# Slc25a23 (Mitochondrial adenyl nucleotide antiporter SLC25A23), Mus musculus [Q6GQS1]

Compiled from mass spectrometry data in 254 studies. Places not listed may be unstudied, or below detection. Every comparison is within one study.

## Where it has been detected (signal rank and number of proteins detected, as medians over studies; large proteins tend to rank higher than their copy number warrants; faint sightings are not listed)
• Y1 cells  no. 810 of 3400 (1 study)
• dentate gyrus  no. 1100 of 4700 (1 study)
• proximal colon  no. 1300 of 5900 (1 study)
• cultured hippocampal neurons  no. 1100 of 4400 (1 study)
• thalamus  no. 1300 of 5200 (2 studies, 1000 to 1500)
• kidney tubules  no. 1400 of 6100 (2 studies, 1200 to 1700)
• primary neurons  no. 1800 of 9200 (1 study)
• cerebral cortex  no. 1500 of 6300 (11 studies, middle half 1100 to 1800)
• hippocampus  no. 1300 of 4400 (38 studies, middle half 960 to 1700)
• corpus callosum  no. 1400 of 5100 (2 studies, 1100 to 1800)
• striatum  no. 1600 of 6100 (6 studies, 860 to 3000)
• ileum  no. 1600 of 6100 (1 study)
• cortical GFP-negative cells  no. 1400 of 4700 (1 study)
• fetal liver HSPCs  no. 1300 of 3800 (1 study)
• distal colon  no. 1600 of 6000 (1 study)
• hepatocytes  no. 1700 of 6600 (3 studies, 1100 to 3100)
• hypothalamus  no. 1800 of 6700 (4 studies, 1100 to 2600)
• prefrontal cortex  no. 1700 of 5600 (4 studies, 1400 to 1800)
• brain  no. 1600 of 5300 (38 studies, middle half 1300 to 2000)
• forebrain  no. 2000 of 7600 (1 study)
• cortex  no. 1700 of 5400 (2 studies, 860 to 2600)
• Purkinje cells  no. 1300 of 2600 (1 study)
• glomerulus  no. 1900 of 5100 (2 studies, 1100 to 2800)
• cerebellum  no. 2100 of 6300 (6 studies, 1600 to 3300)
• kidney glomerulus  no. 2600 of 8800 (1 study)
• liver  no. 2100 of 5200 (68 studies, middle half 1700 to 2600)
• embryonic cerebral cortex  no. 2300 of 6200 (2 studies, 150 to 4400)
• intestine  no. 2600 of 8000 (1 study)
• cortical neurons  no. 2400 of 6000 (5 studies, 2000 to 3400)
• brown adipose tissue  no. 2200 of 5300 (6 studies, 1800 to 3000)
• circle of Willis  no. 2000 of 4000 (1 study)
• hippocampal neurons  no. 2700 of 7300 (2 studies, 2300 to 3000)
• colon  no. 3200 of 9400 (2 studies, 2100 to 4300)
• brain endothelial cells  no. 2500 of 5500 (3 studies, 2500 to 3100)
• olfactory bulb  no. 2400 of 4800 (2 studies, 1800 to 2900)
• adipose tissue  no. 2800 of 6500 (1 study)
• pancreas  no. 3000 of 7400 (2 studies, 2200 to 3800)
• forebrain excitatory neurons  no. 2400 of 4700 (1 study)
• subcutaneous adipose tissue  no. 3300 of 8700 (1 study)
• neural retina  no. 2800 of 6200 (2 studies, 2600 to 2900)
• retina  no. 2600 of 5400 (6 studies, 1700 to 3100)
• frontal cortex  no. 2600 of 5400 (2 studies, 2400 to 2900)
• thoracic aorta  no. 3200 of 7900 (1 study)
• hippocampal CA pyramidal cell layer  no. 2300 of 3800 (1 study)
• mixed forebrain culture  no. 2100 of 3300 (1 study)
• dentate gyrus granule cell layer  no. 2300 of 3700 (1 study)
• kidney  no. 2900 of 5800 (12 studies, middle half 2100 to 3000)
• ovary  no. 3000 of 5900 (1 study)
• primary hepatocytes  no. 2800 of 4900 (2 studies, 2400 to 3100)
• visceral adipose tissue  no. 3900 of 8700 (1 study)
• spinal cord stem cell cultures  no. 3000 of 4900 (1 study)
• nucleus accumbens  no. 3200 of 5400 (1 study)
• astrocytes  no. 3800 of 6800 (2 studies, 3200 to 4400)
• epididymal white adipose tissue  no. 3700 of 6100 (2 studies, 3000 to 4400)
• mini-oocytes  no. 3700 of 6000 (1 study)
• lung  no. 4500 of 8500 (4 studies, 1600 to 6000)
• stomach  no. 4400 of 7400 (2 studies, 4200 to 4700)
• hippocampal graft (Homo sapiens with Mus musculus)  no. 4600 of 7600 (1 study)
• glomeruli  no. 5900 of 9700 (1 study)
• dorsal root ganglion  no. 5900 of 8800 (2 studies, 5200 to 6600)

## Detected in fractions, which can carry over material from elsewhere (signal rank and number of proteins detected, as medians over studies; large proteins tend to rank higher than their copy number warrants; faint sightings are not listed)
• hippocampus, autophagic vesicles  no. 190 of 1800 (1 study)
• cerebral cortex, synaptoneurosomes  no. 570 of 8600 (1 study)
• striatum, synaptic membranes  no. 330 of 2700 (2 studies, 200 to 470)
• forebrain, integral membranes  no. 340 of 1900 (1 study)
• liver, membranes  no. 510 of 3500 (1 study)
• cerebral cortex, synaptosomes  no. 690 of 6400 (2 studies, 400 to 980)
• brain, mitochondria  no. 440 of 2500 (2 studies, 380 to 500)
• hippocampus, synaptosomes  no. 560 of 3900 (4 studies, 320 to 1100)
• inferior colliculus, synaptosome-enriched P2 fraction  no. 650 of 4700 (1 study)
• brain, synaptoneurosomes  no. 660 of 4300 (1 study)
• prefrontal cortex, synaptic membranes  no. 570 of 3100 (1 study)
• brain, membranes  no. 710 of 3900 (3 studies, 680 to 950)
• striatum synaptosomes, synaptosomes  no. 610 of 2500 (1 study)
• striatum, synaptosomes  no. 1100 of 7800 (1 study)
• hippocampus, P2 membrane fraction  no. 750 of 2900 (1 study)
• synaptosomes  no. 890 of 3000 (1 study)
• brown adipose tissue, mitochondria  no. 1200 of 4300 (1 study)
• cerebral cortex, cytosol  no. 1600 of 8200 (1 study)
• bone marrow, membranes  no. 1700 of 8900 (1 study)
• retina, membranes  no. 1200 of 4200 (1 study)
• liver, cytoplasm  no. 1900 of 6600 (1 study)

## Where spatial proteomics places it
• mitochondrion  cortical neurons, liver

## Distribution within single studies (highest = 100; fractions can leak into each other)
• brain 100, liver 71, kidney 38
• brain 100, liver 53, kidney 39
• brain 100, liver 46, stomach 30, gonadal adipose tissue 18, down to kidney 17
• dorsal spinal cord 100, sciatic nerve 19, dorsal root ganglion 17
• fractions of 4T1 cells: blebbisomes 100, motile vesicles 78, 2800 g pellet 58, large extracellular vesicles 16

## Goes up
• 4 weeks vs 1 week of age — brain of C57BL/6J mice — 2.7× (n=9)
• 4 weeks vs 1 week of age — kidney of C57BL/6J mice — 2.3× (n=10)
• SEKI melanoma xenograft cachexia vs tumour-free controls, females — liver of BALB/c nude mice — 1.5× (n=2)
• SEKI melanoma xenograft cachexia vs tumour-free controls, males — liver of BALB/c nude mice — 1.6× (n=2)
• NPLC0393 vs no NPLC0393, both with CCl4 — liver of male C57BL/6 mice — 1.6× (n=3)
• IMT vs vehicle, both on a chow diet — ultrapure mitochondria isolated from liver of adult male C57BL/6N mice on a chow diet — 1.5× (n=3)
• 4 weeks vs 1 week of age — liver of C57BL/6J mice — 1.5× (n=10)
• 24 h 2D culture of primary hepatocytes vs whole liver — primary hepatocytes isolated from liver of adult male C57BL/6NTac mice and 2D-cultured vs liver of adult male C57BL/6NTac mice — quantified only in Cultured 24 h (n=8)

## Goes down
• smooth muscle Srf knockout vs Cre-negative control — whole aorta of Srf-floxed mice treated with tamoxifen — 1.6× (n=6)
• germline Ucp1 knockout vs wild type — brown adipose tissue of adult mice — 1.4× (n=8)
• wild-type C. rodentium-attached cells (6 dpi) vs uninfected — EpCAM+ colonic epithelial cells sorted from distal colon of C57BL/6 mice — 1.8× (n=3)
• CRM12 C. rodentium-attached cells (6 dpi) vs uninfected — EpCAM+ colonic epithelial cells sorted from distal colon of C57BL/6 mice — 1.5× (n=3)
• CCl4 vs olive oil control — liver of male C57BL/6 mice — 1.6× (n=3)
• advanced NASH (fibrotic) vs normal — liver of mice — 1.8× (n=8)
• hepatocyte-specific Atg7 knockout vs control — cytoplasmic fraction of livers from 3-month-old C57BL/6 mice — 1.5×

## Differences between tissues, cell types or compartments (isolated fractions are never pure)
• MoVes vs large EVs — extracellular vesicles from mouse 4T1 breast cancer cells — 4.1× higher (n=3)
• brain capillary fraction vs whole brain lysate — Mus musculus — 5.9× lower (n=4)
• isolated brain endothelial cells vs full brain tissue — Mus musculus — 2.6× lower (n=4)
• GFP-positive interneurons vs GFP-negative cells, both sham — Mus musculus — 2.5× higher (n=6)
• dorsal spinal cord vs dorsal root ganglia — Mus musculus — 5.8× higher (n=6)
• kidney vs brain — Mus musculus — 2.7× lower (n=2)
• kidney vs brain — Mus musculus — 2.6× lower (n=2)
• liver vs brain — Mus musculus — 1.4× lower (n=2)
• liver vs brain — Mus musculus — 1.9× lower (n=2)